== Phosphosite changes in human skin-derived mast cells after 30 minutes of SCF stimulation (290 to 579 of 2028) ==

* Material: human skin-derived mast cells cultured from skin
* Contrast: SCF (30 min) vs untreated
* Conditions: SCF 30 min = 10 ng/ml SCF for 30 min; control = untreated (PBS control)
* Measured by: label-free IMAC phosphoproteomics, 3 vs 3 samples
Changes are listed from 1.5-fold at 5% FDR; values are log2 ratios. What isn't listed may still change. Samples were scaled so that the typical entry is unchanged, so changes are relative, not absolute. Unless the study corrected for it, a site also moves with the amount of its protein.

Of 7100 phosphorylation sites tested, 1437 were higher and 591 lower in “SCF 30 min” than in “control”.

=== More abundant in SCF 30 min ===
* BCLAF3 S192 – BCLAF1 and THRAP3 family member 3 [A2AJT9]  +3.2
* NUP98 T670 – Nuclear pore complex protein Nup98-Nup96 [P52948]  +3.2
* CENPV T101 – Centromere protein V [Q7Z7K6]  +3.2
* KIT Y609 – Mast/stem cell growth factor receptor Kit [P10721]  +3.2
* JUN/JUND S73 – Transcription factor Jun [P05412]  +3.2
* RAD23B S160 – UV excision repair protein RAD23 homolog B [P54727]  +3.2
* SMIM1 S27 – Small integral membrane protein 1 [B2RUZ4]  +3.2
* ZNF22 S49 – Zinc finger protein 22 [P17026]  +3.2
* AKT1S1 S183 – Proline-rich AKT1 substrate 1 [Q96B36]  +3.2
* ARFIP1 S79 – Arfaptin-1 [P53367]  +3.2
* AHNAK S511 – Neuroblast differentiation-associated protein AHNAK [Q09666]  +3.1
* MICAL3 S1310 – [F-actin]-monooxygenase MICAL3 [Q7RTP6]  +3.1
* CBLL1 S201 – E3 ubiquitin-protein ligase Hakai [Q75N03]  +3.1
* WIZ S1146 – Protein Wiz [O95785]  +3.1
* SUGT1 T265 – Protein SGT1 homolog [Q9Y2Z0]  +3.1
* RPRD2 S1099 – Regulation of nuclear pre-mRNA domain-containing protein 2 [Q5VT52]  +3.1
* DOK3 S194 – Docking protein 3 [Q7L591]  +3.1
* PAK1 T212 – Serine/threonine-protein kinase PAK 1 [Q13153]  +3.1
* RAPGEF2 S935 – Rap guanine nucleotide exchange factor 2 [Q9Y4G8]  +3.1
* LARP7 S299 – La-related protein 7 [Q4G0J3]  +3.1
* EPB41L1 T475 – Band 4.1-like protein 1 [Q9H4G0]  +3.1
* ZC3HC1 S321 – Nuclear-interacting partner of ALK [Q86WB0]  +3.1
* PRAG1 S745 – Inactive tyrosine-protein kinase PRAG1 [Q86YV5]  +3.1
* NELFE S51 – Negative elongation factor E [P18615]  +3.1
* PCIF1 T150 – mRNA (2'-O-methyladenosine-N(6)-)-methyltransferase [Q9H4Z3]  +3.1
* BIN2 S249 – Bridging integrator 2 [A0A0A0MT10]  +3.1
* SLAIN2 S87 – SLAIN motif-containing protein 2 [Q9P270]  +3.1
* ZFP36L1 S92 – Zinc finger protein 36, C3H1 type-like 1 [Q07352]  +3.1
* DYNC1H1 S4368 – Cytoplasmic dynein 1 heavy chain 1 [Q14204]  +3.0
* CIC S645 – Protein capicua homolog [Q96RK0]  +3.0
* ACBD3 S43 – Golgi resident protein GCP60 [Q9H3P7]  +3.0
* LMNB2 T34 – Lamin-B2 [Q03252]  +3.0
* VWA5A S634 – von Willebrand factor A domain-containing protein 5A [O00534]  +3.0
* STMN1 S63 – Stathmin [P16949]  +3.0
* DCK S11 – Deoxycytidine kinase [P27707]  +3.0
* NOP2 S58 – 28S rRNA (cytosine(4447)-C(5))-methyltransferase [P46087]  +3.0
* ADD1 S12 – Alpha-adducin [P35611]  +3.0
* SPECC1L T69 – Sperm antigen with calponin homology and coiled-coil domains 1 like [Q69YQ0]  +3.0
* PDCD4 S457 – Programmed cell death protein 4 [Q53EL6]  +3.0
* NEK1 S868 – Serine/threonine-protein kinase Nek1 [Q96PY6]  +3.0
* FAM162A S13 – Protein FAM162A [Q96A26]  +3.0
* LMNB1 T20 – Lamin-B1 [P20700]  +3.0
* REPS1 S143 – RalBP1-associated Eps domain-containing protein 1 [Q96D71]  +3.0
* TBC1D5 S539 – TBC1 domain family member 5 [Q92609]  +3.0
* DLC1 S566 – Rho GTPase-activating protein 7 [Q96QB1]  +3.0
* MEPCE S152 – 7SK snRNA methylphosphate capping enzyme [Q7L2J0]  +3.0
* NCBP1 S22 – Nuclear cap-binding protein subunit 1 [Q09161]  +3.0
* TRIM33 S1119 – E3 ubiquitin-protein ligase TRIM33 [Q9UPN9]  +3.0
* STX7 S129 – Syntaxin-7 [O15400]  +3.0
* GAB2 S623 – GRB2-associated-binding protein 2 [Q9UQC2]  +3.0
* LAT2 S125 – Linker for activation of T-cells family member 2 [Q9GZY6]  +2.9
* EVL S260 – Ena/VASP-like protein [Q9UI08]  +2.9
* LBH S63 – Protein LBH [Q53QV2]  +2.9
* PPP1R18 S432 – Phostensin [Q6NYC8]  +2.9
* PALM2AKAP2 S979 – PALM2-AKAP2 fusion protein [Q9Y2D5]  +2.9
* AHNAK S559 – Neuroblast differentiation-associated protein AHNAK [Q09666]  +2.9
* CHAMP1 S603 – Chromosome alignment-maintaining phosphoprotein 1 [Q96JM3]  +2.9
* AGAP1 S422 – Arf-GAP with GTPase, ANK repeat and PH domain-containing protein 1 [Q9UPQ3]  +2.9
* ZZZ3 S113 – ZZ-type zinc finger-containing protein 3 [Q8IYH5]  +2.9
* NAPRT S537 – Nicotinate phosphoribosyltransferase [Q6XQN6]  +2.9
* ABRAXAS2 S280 – BRISC complex subunit Abraxas 2 [Q15018]  +2.9
* LIMD1 S277 – LIM domain-containing protein 1 [Q9UGP4]  +2.9
* NUP188 S1717 – Nucleoporin NUP188 [Q5SRE5]  +2.9
* REM1 S18 – GTP-binding protein REM 1 [O75628]  +2.8
* PPFIBP2 S329 – Liprin-beta-2 [Q8ND30]  +2.8
* PRRC2A S761 – Protein PRRC2A [P48634]  +2.8
* RAI1 S1311 – Retinoic acid-induced protein 1 [A0A1W2PQJ7]  +2.8
* ARHGAP25 S533 – Rho GTPase-activating protein 25 [P42331]  +2.8
* HDAC1 S406 – Histone deacetylase 1 [Q13547]  +2.8
* EPB41L1 S544 – Band 4.1-like protein 1 [Q9H4G0]  +2.8
* SHANK2 S455 – SH3 and multiple ankyrin repeat domains protein 2 [Q9UPX8]  +2.8
* AHNAK S4850 – Neuroblast differentiation-associated protein AHNAK [Q09666]  +2.8
* RAP1GAP2 T593 – Rap1 GTPase-activating protein 2 [Q684P5]  +2.8
* AHNAK S5552 – Neuroblast differentiation-associated protein AHNAK [Q09666]  +2.8
* LAX1 S115 – Lymphocyte transmembrane adapter 1 [Q8IWV1]  +2.8
* EP400P1/EP400 S304 – Putative EP400-like protein [Q6ZTU2]  +2.8
* DAP S3 – Death-associated protein 1 [P51397]  +2.7
* PLIN3 S130 – Perilipin-3 [O60664]  +2.7
* PDS5B S1257 – Sister chromatid cohesion protein PDS5 homolog B [Q9NTI5]  +2.7
* SPAG9 T217 – C-Jun-amino-terminal kinase-interacting protein 4 [O60271]  +2.7
* REM1 S24 – GTP-binding protein REM 1 [O75628]  +2.7
* AKAP13 S2398 – A-kinase anchor protein 13 [Q12802]  +2.7
* SLC30A6 S382 – Zinc transporter 6 [Q6NXT4]  +2.7
* DTX3L S202 – E3 ubiquitin-protein ligase DTX3L [Q8TDB6]  +2.7
* ARHGEF2 S956 – Rho guanine nucleotide exchange factor 2 [Q92974]  +2.7
* CRACR2A S473 – EF-hand calcium-binding domain-containing protein 4B [Q9BSW2]  +2.7
* PPP1R10 S313 – Serine/threonine-protein phosphatase 1 regulatory subunit 10 [Q96QC0]  +2.7
* ZC3HC1 S370 – Nuclear-interacting partner of ALK [Q86WB0]  +2.7
* ZFR S1054 – Zinc finger RNA-binding protein [Q96KR1]  +2.7
* TP53BP1 S366 – TP53-binding protein 1 [Q12888]  +2.7
* ZC3HC1 S344 – Nuclear-interacting partner of ALK [Q86WB0]  +2.7
* PRRC2A S1219 – Protein PRRC2A [P48634]  +2.7
* APOBR S973 – Apolipoprotein B receptor [A0A4V7I447]  +2.7
* CCDC88B S1475 – Coiled-coil domain-containing protein 88B [A6NC98]  +2.7
* THRAP3 S575 – Thyroid hormone receptor-associated protein 3 [Q9Y2W1]  +2.7
* ABL2 S936 – Tyrosine-protein kinase ABL2 [P42684]  +2.7
* AHNAK S5448 – Neuroblast differentiation-associated protein AHNAK [Q09666]  +2.7

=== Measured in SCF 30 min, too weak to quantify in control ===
* SRRM2 T903 – Serine/arginine repetitive matrix protein 2 [Q9UQ35]  3/3 replicates
* NAV1 S1000 – Neuron navigator 1 [Q8NEY1]  3/3 replicates
* PUF60 T314 – Poly(U)-binding-splicing factor PUF60 [Q9UHX1]  3/3 replicates
* STK17B S10 – Serine/threonine-protein kinase 17B [O94768]  3/3 replicates
* TERF2IP S43 – Telomeric repeat-binding factor 2-interacting protein 1 [Q9NYB0]  3/3 replicates
* ANKRD11 S1385 – Ankyrin repeat domain-containing protein 11 [Q6UB99]  3/3 replicates
* DLC1 S598 – Rho GTPase-activating protein 7 [Q96QB1]  3/3 replicates
* CIC S227 – Protein capicua homolog [Q96RK0]  3/3 replicates
* SMARCAL1 S112 – SWI/SNF-related matrix-associated actin-dependent regulator of chromatin subfamily A-like protein 1 [Q9NZC9]  3/3 replicates
* SH3BP1 S695 – SH3 domain-binding protein 1 [Q9Y3L3]  3/3 replicates
* POM121C/POM121 S935 – Nuclear envelope pore membrane protein POM 121C [A8CG34]  3/3 replicates
* PHACTR4 S150 – Phosphatase and actin regulator 4 [Q8IZ21]  3/3 replicates
* MEF2BNB S68 – Protein MEF2BNB [K7ENY0]  3/3 replicates
* PHF2/PHF8 S929 – Lysine-specific demethylase PHF2 [O75151]  3/3 replicates
* KDM3B S289 – Lysine-specific demethylase 3B [Q7LBC6]  3/3 replicates
* RTN4 S121 – Reticulon-4 [Q9NQC3]  3/3 replicates
* MAF1 S75 – Repressor of RNA polymerase III transcription MAF1 homolog [Q9H063]  3/3 replicates
* TAF7 S171 – Transcription initiation factor TFIID subunit 7 [Q15545]  3/3 replicates
* CARMIL1 S1288 – F-actin-uncapping protein LRRC16A [Q5VZK9]  3/3 replicates
* ALG3 S11 – Dol-P-Man:Man(5)GlcNAc(2)-PP-Dol alpha-1,3-mannosyltransferase [Q92685]  3/3 replicates
* PML S512 – Protein PML [P29590]  3/3 replicates
* AHNAK S5099 – Neuroblast differentiation-associated protein AHNAK [Q09666]  3/3 replicates
* BIN2 S361 – Bridging integrator 2 [A0A0A0MT10]  3/3 replicates
* NUP133 S50 – Nuclear pore complex protein Nup133 [Q8WUM0]  3/3 replicates
* MAP3K11 S758 – Mitogen-activated protein kinase kinase kinase 11 [Q16584]  3/3 replicates
* PIP4P1 S8 – Type 1 phosphatidylinositol 4,5-bisphosphate 4-phosphatase [Q86T03]  3/3 replicates
* ZMYND11 S403 – Zinc finger MYND domain-containing protein 11 [Q15326]  3/3 replicates
* ZFP36 S96 – Tristetraprolin [M0QY76]  3/3 replicates
* ARHGEF40 S419 – Rho guanine nucleotide exchange factor 40 [Q8TER5]  3/3 replicates
* SNX1 T41 – Sorting nexin-1 [Q13596]  3/3 replicates
* MTDH S494 – Protein LYRIC [Q86UE4]  3/3 replicates
* DDX46 S804 – Probable ATP-dependent RNA helicase DDX46 [Q7L014]  3/3 replicates
* MAP4K5 S400 – Mitogen-activated protein kinase kinase kinase kinase 5 [Q9Y4K4]  3/3 replicates
* PTK2 S910 – Focal adhesion kinase 1 [Q05397]  3/3 replicates
* RAB44 T403 – Ras-related protein Rab-44 [Q7Z6P3]  3/3 replicates
* USP24 S88 – Ubiquitin carboxyl-terminal hydrolase 24 [Q9UPU5]  3/3 replicates
* MAPK3 Y204 – Mitogen-activated protein kinase 3 [P27361]  3/3 replicates
* UTP14A S437 – U3 small nucleolar RNA-associated protein 14 homolog A [Q9BVJ6]  3/3 replicates
* WDR33 S1279 – pre-mRNA 3' end processing protein WDR33 [Q9C0J8]  3/3 replicates
* RICTOR T1135 – Rapamycin-insensitive companion of mTOR [Q6R327]  3/3 replicates
* SYTL2 S437 – Synaptotagmin-like protein 2 [Q9HCH5]  3/3 replicates
* SAMD14 S84 – Sterile alpha motif domain-containing protein 14 [Q8IZD0]  3/3 replicates
* RPS6KA4 S347 – Ribosomal protein S6 kinase [O75676]  3/3 replicates
* C16orf86 S114 – Uncharacterized protein C16orf86 [Q6ZW13]  3/3 replicates
* CEP43 S160 – Centrosomal protein 43 [O95684]  3/3 replicates
* EPB41L2 S58 – Band 4.1-like protein 2 [O43491]  3/3 replicates
* DNTTIP2 S74 – Deoxynucleotidyltransferase terminal-interacting protein 2 [Q5QJE6]  3/3 replicates
* CRKL Y105 – Crk-like protein [P46109]  3/3 replicates
* MGA S449 – MAX gene-associated protein [Q8IWI9]  3/3 replicates
* LAT S41 – Linker for activation of T-cells family member 1 [O43561]  3/3 replicates
* C9orf72 S9 – Protein C9orf72 [Q96LT7]  3/3 replicates
* STIM2 S697 – Stromal interaction molecule 2 [Q9P246]  3/3 replicates
* VWA5A S294 – von Willebrand factor A domain-containing protein 5A [O00534]  3/3 replicates
* ATP13A5 T715 – Probable cation-transporting ATPase 13A5 [Q4VNC0]  3/3 replicates
* TPR T2137 – Nucleoprotein TPR [P12270]  3/3 replicates
* OXR1 S307 – Oxidation resistance protein 1 [Q8N573]  3/3 replicates
* PARVB S54 – Beta-parvin [Q9HBI1]  3/3 replicates
* AGAP1 S605 – Arf-GAP with GTPase, ANK repeat and PH domain-containing protein 1 [Q9UPQ3]  3/3 replicates
* ACIN1 S815 – Apoptotic chromatin condensation inducer in the nucleus [Q9UKV3]  3/3 replicates
* METTL1 S27 – tRNA (guanine-N(7)-)-methyltransferase [Q9UBP6]  3/3 replicates
* CIC S555 – Protein capicua homolog [Q96RK0]  3/3 replicates
* TBC1D2 T186 – TBC1 domain family member 2A [Q9BYX2]  3/3 replicates
* PLSCR5 S267 – Phospholipid scramblase family member 5 [A0PG75]  3/3 replicates
* GAB2 Y643 – GRB2-associated-binding protein 2 [Q9UQC2]  3/3 replicates
* HOMEZ S339 – Homeobox and leucine zipper protein Homez [Q8IX15]  3/3 replicates
* ABI1 S216 – Abl interactor 1 [Q8IZP0]  3/3 replicates
* RIC1 S1017 – RAB6A-GEF complex partner protein 1 [Q4ADV7]  3/3 replicates
* SPHK2 S484 – Sphingosine kinase 2 [Q9NRA0]  3/3 replicates
* NUP153 S614 – Nuclear pore complex protein Nup153 [P49790]  3/3 replicates
* IRS2 S679 – Insulin receptor substrate 2 [Q9Y4H2]  3/3 replicates
* KBTBD6 Y195 – Kelch repeat and BTB domain-containing protein 6 [Q86V97]  3/3 replicates
* FAM21A S1025 – WASH complex subunit FAM21A [E7ESD2]  3/3 replicates
* BRD3 S281 – Bromodomain-containing protein 3 [Q15059]  3/3 replicates
* HDAC10 S368 – Histone deacetylase 10 [Q969S8]  3/3 replicates
* LRRC41 S326 and/or T327 – Leucine-rich repeat-containing protein 41 [Q15345]  3/3 replicates
* ZC3H11B/ZC3H11A S760 – Zinc finger CCCH domain-containing protein 11B [A0A1B0GTU1]  3/3 replicates
* EIF4EBP2 S65 – Eukaryotic translation initiation factor 4E-binding protein 2 [Q13542]  3/3 replicates
* NCOR1 S509 – Nuclear receptor corepressor 1 [O75376]  3/3 replicates
* TMF1 S72 – TATA element modulatory factor [P82094]  3/3 replicates
* BIN2 S263 – Bridging integrator 2 [A0A0A0MT10]  3/3 replicates
* MGA S1195 – MAX gene-associated protein [Q8IWI9]  3/3 replicates
* TEX2 S222 – Testis-expressed protein 2 [Q8IWB9]  3/3 replicates
* CYB5B S23 – Cytochrome b5 type B [O43169]  3/3 replicates
* STAT3 Y705 – Signal transducer and activator of transcription 3 [P40763]  3/3 replicates
* SZT2 S1642 – KICSTOR complex protein SZT2 [Q5T011]  3/3 replicates
* TTC39B S120 – Tetratricopeptide repeat protein 39B [Q5VTQ0]  3/3 replicates
* RPS6KA3/RPS6KA1 T577 – Ribosomal protein S6 kinase alpha-3 [P51812]  3/3 replicates
* NDRG1 S330 – Protein NDRG1 [Q92597]  3/3 replicates
* AHNAK2 S5714 – Protein AHNAK2 [Q8IVF2]  3/3 replicates
* NCKAP5L S577 – Nck-associated protein 5-like [Q9HCH0]  3/3 replicates
* RPTOR S696 – Regulatory-associated protein of mTOR [Q8N122]  3/3 replicates
* TOP2B S1476 – DNA topoisomerase 2-beta [Q02880]  3/3 replicates
* BSDC1 S235 – BSD domain-containing protein 1 [Q9NW68]  3/3 replicates
* SF3B2 S343 – Splicing factor 3B subunit 2 [Q13435]  3/3 replicates
* CIC S1855 – Protein capicua homolog [Q96RK0]  3/3 replicates
* PEX19 S35 – Peroxisomal biogenesis factor 19 [P40855]  3/3 replicates

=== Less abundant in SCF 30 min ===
* MEF2D S180 – Myocyte-specific enhancer factor 2D [Q14814]  -1.8
* KIT S967 – Mast/stem cell growth factor receptor Kit [P10721]  -1.8
* CTTNBP2 S475 – Cortactin-binding protein 2 [Q8WZ74]  -1.8
* LCP2 S207 – Lymphocyte cytosolic protein 2 [Q13094]  -1.8
* MAP3K1 S1018 – Mitogen-activated protein kinase kinase kinase 1 [Q13233]  -1.8
* TANK S129 – TRAF family member-associated NF-kappa-B activator [Q92844]  -1.8
* ZNF318 S2091 – Zinc finger protein 318 [Q5VUA4]  -1.8
* LRRFIP2 S320 – Leucine-rich repeat flightless-interacting protein 2 [Q9Y608]  -1.8
* ARL6IP4 S182 – ADP-ribosylation factor-like protein 6-interacting protein 4 [Q66PJ3]  -1.8
* SCARF1 S753 – Scavenger receptor class F member 1 [Q14162]  -1.8
* AKAP5 S148 – A-kinase anchor protein 5 [P24588]  -1.8
* YAF2 S6 – YY1-associated factor 2 [Q8IY57]  -1.8
* ITSN2 S867 – Intersectin-2 [A0A087WVF7]  -1.8
* FMNL1 S184 – Formin-like protein 1 [O95466]  -1.8
* SRSF7 S233 – Serine/arginine-rich splicing factor 7 [Q16629]  -1.8
* C1orf21 S115 – Uncharacterized protein C1orf21 [Q9H246]  -1.8
* GTF2F1 S442 – General transcription factor IIF subunit 1 [P35269]  -1.7
* PRKCB/PRKCA T500 – Protein kinase C beta type [P05771]  -1.7
* SEPTIN9 T142 – Septin-9 [Q9UHD8]  -1.7
* AHNAK S5857 – Neuroblast differentiation-associated protein AHNAK [Q09666]  -1.7
* MPRIP S292 – Myosin phosphatase Rho-interacting protein [Q6WCQ1]  -1.7
* MME S713 – Neprilysin [P08473]  -1.7
* GCSAML T35 – Germinal center-associated signaling and motility-like protein [Q5JQS6]  -1.7
* RABEP1 S410 – Rab GTPase-binding effector protein 1 [Q15276]  -1.7
* RALGAPB T379 – Ral GTPase-activating protein subunit beta [Q86X10]  -1.7
* MANBA S146 and/or Y150 – Beta-mannosidase [O00462]  -1.7
* SH3KBP1 S410 – SH3 domain-containing kinase-binding protein 1 [Q96B97]  -1.7
* GTF2I T558 – General transcription factor II-I [P78347]  -1.7
* CLIP2 S18 – CAP-Gly domain-containing linker protein 2 [Q9UDT6]  -1.7
* AHNAK S5782 – Neuroblast differentiation-associated protein AHNAK [Q09666]  -1.7
* SRSF6 S314 – Serine/arginine-rich splicing factor 6 [Q13247]  -1.7
* MICALL2 S143 – MICAL-like protein 2 [Q8IY33]  -1.7
* PDLIM2 S134 – PDZ and LIM domain protein 2 [Q96JY6]  -1.7
* FOXK1 T436 – Forkhead box protein K1 [P85037]  -1.7
* CLASP2 S360 – CLIP-associating protein 2 [O75122]  -1.7
* THRAP3 S672 – Thyroid hormone receptor-associated protein 3 [Q9Y2W1]  -1.7
* ELMO1 S344 – Engulfment and cell motility protein 1 [Q92556]  -1.7
* DOCK11 S1237 – Dedicator of cytokinesis protein 11 [Q5JSL3]  -1.7
* SKP1 T131 – S-phase kinase-associated protein 1 [P63208]  -1.7
* ARFGEF1 S52 – Brefeldin A-inhibited guanine nucleotide-exchange protein 1 [Q9Y6D6]  -1.7
* TFE3 S556 – Transcription factor E3 [P19532]  -1.7
* ARHGAP30 S384 – Rho GTPase-activating protein 30 [Q7Z6I6]  -1.7
* CASC3 S363 – Protein CASC3 [O15234]  -1.7
* EPB41L1 T550 – Band 4.1-like protein 1 [Q9H4G0]  -1.7
* SRRM2 S2694 – Serine/arginine repetitive matrix protein 2 [Q9UQ35]  -1.7
* RAB44 S745 – Ras-related protein Rab-44 [Q7Z6P3]  -1.6
* SRRM2 S1444 – Serine/arginine repetitive matrix protein 2 [Q9UQ35]  -1.6
* APPL1 S401 – DCC-interacting protein 13-alpha [Q9UKG1]  -1.6
* ZYX S259 – Zyxin [Q15942]  -1.6
* FYB1 S573 – FYN-binding protein 1 [O15117]  -1.6
* HYCC1 S433 – Hyccin [Q9BYI3]  -1.6
* PLEKHO2 S439 – Pleckstrin homology domain-containing family O member 2 [Q8TD55]  -1.6
* TNS1 S1281 – Tensin-1 [Q9HBL0]  -1.6
* MYO9B S1356 – Unconventional myosin-IXb [Q13459]  -1.6
* TANC1 S1503 – Protein TANC1 [Q9C0D5]  -1.6
* ABI2 S368 – Abl interactor 2 [Q9NYB9]  -1.6
* SCRIB S1427 – Protein scribble homolog [A0A0G2JMS7]  -1.6
* PIKFYVE S1754 – 1-phosphatidylinositol 3-phosphate 5-kinase [Q9Y2I7]  -1.6
* FYTTD1 S23 – UAP56-interacting factor [Q96QD9]  -1.6
* NHSL3 S858 – NHS-like protein 3 [Q9P206]  -1.6
* RPS6KA4 S745 – Ribosomal protein S6 kinase [O75676]  -1.6
* WDR44 T219 – WD repeat-containing protein 44 [Q5JSH3]  -1.6
* CCT8 S537 – T-complex protein 1 subunit theta [P50990]  -1.6
* CRTC3 S4 – CREB-regulated transcription coactivator 3 [Q6UUV7]  -1.6
* SRGAP2 S427 – SLIT-ROBO Rho GTPase-activating protein 2 [O75044]  -1.6
* RNF214 S511 – RING finger protein 214 [Q8ND24]  -1.5
* SNAP29 S78 – Synaptosomal-associated protein 29 [O95721]  -1.5
* TMCO4 S171 and/or S177 – Transmembrane and coiled-coil domain-containing protein 4 [Q5TGY1]  -1.5
* CD274 S283 – Programmed cell death 1 ligand 1 [Q9NZQ7]  -1.5
* VAV1 S780 – Proto-oncogene vav [P15498]  -1.5
* TBC1D4 S591 – TBC1 domain family member 4 [O60343]  -1.5
* EIF4G2 T508 – Eukaryotic translation initiation factor 4 gamma 2 [P78344]  -1.5
* LIMK1 S310 – LIM domain kinase 1 [P53667]  -1.5
* EIF4G2 S395 – Eukaryotic translation initiation factor 4 gamma 2 [P78344]  -1.5
* DCP1A S523 – mRNA-decapping enzyme 1A [Q9NPI6]  -1.5
* SETD1B S994 – Histone-lysine N-methyltransferase [A0A0A0MQV9]  -1.5
* CHD9 S2079 – Chromodomain-helicase-DNA-binding protein 9 [Q3L8U1]  -1.5
* CCDC185 T422 and/or Y430 – Coiled-coil domain-containing protein 185 [Q8N715]  -1.5
* PDHA1 S232 – Pyruvate dehydrogenase E1 component subunit alpha, somatic form, mitochondrial [P08559]  -1.5
* BAIAP2 S366 – BAR/IMD domain-containing adapter protein 2 [Q9UQB8]  -1.5
* EPB41L4A Y113 – Band 4.1-like protein 4A [Q9HCS5]  -1.5
* PAG1 S150 – Phosphoprotein associated with glycosphingolipid-enriched microdomains 1 [Q9NWQ8]  -1.5
* DPF2 S142 – Zinc finger protein ubi-d4 [Q92785]  -1.5
* PPFIA1 S763 – Liprin-alpha-1 [Q13136]  -1.5
* CASC3 S148 – Protein CASC3 [O15234]  -1.5
* ARHGEF40 S986 – Rho guanine nucleotide exchange factor 40 [Q8TER5]  -1.5
* FILIP1L T994 – Filamin A-interacting protein 1-like [Q4L180]  -1.5
* METTL3 S50 – N(6)-adenosine-methyltransferase catalytic subunit METTL3 [Q86U44]  -1.5
* MARCKS S147 – Myristoylated alanine-rich C-kinase substrate [P29966]  -1.5
* SRSF6 S316 – Serine/arginine-rich splicing factor 6 [Q13247]  -1.5
* SRSF1 S199 – Serine/arginine-rich splicing factor 1 [Q07955]  -1.5
* BARGIN/SH3BP1 S552 – Bargin [Q6ZT62]  -1.5
* ZNF316 S112 – Zinc finger protein 316 [A6NFI3]  -1.5
* BASP1 T31 – Brain acid soluble protein 1 [P80723]  -1.5
* ANKS1A S647 – Ankyrin repeat and SAM domain-containing protein 1A [Q92625]  -1.5
* ZFYVE26 S297 – Zinc finger FYVE domain-containing protein 26 [Q68DK2]  -1.5
* GTF3C1 S1068 – General transcription factor 3C polypeptide 1 [Q12789]  -1.5